LPG 16:1

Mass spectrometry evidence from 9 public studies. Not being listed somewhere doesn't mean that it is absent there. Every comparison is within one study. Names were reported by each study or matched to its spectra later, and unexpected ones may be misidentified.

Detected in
leaf (Arabidopsis thaliana) | 1 study
root (Arabidopsis thaliana) | 1 study
feces (Homo sapiens) | 1 study
cerebral cortex (Mus musculus) | 1 study
liver (Mus musculus) | 1 study
skeletal muscle (Mus musculus) | 1 study
Neuro2A cells (Mus musculus) | 1 study
colon (Mus musculus) | 1 study
leaf (Ocimum basilicum) | 1 study
aerial parts (Solanum melongena) | 1 study
optic tectum (Xenopus laevis) | 1 study

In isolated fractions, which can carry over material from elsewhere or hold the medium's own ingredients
corpus luteum, lipid droplets (Bos taurus) | 1 study

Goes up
aged (112 weeks) vs young (8 weeks) [cerebral cortex of male C57BL/6J mice]: 2.1-fold (n=5)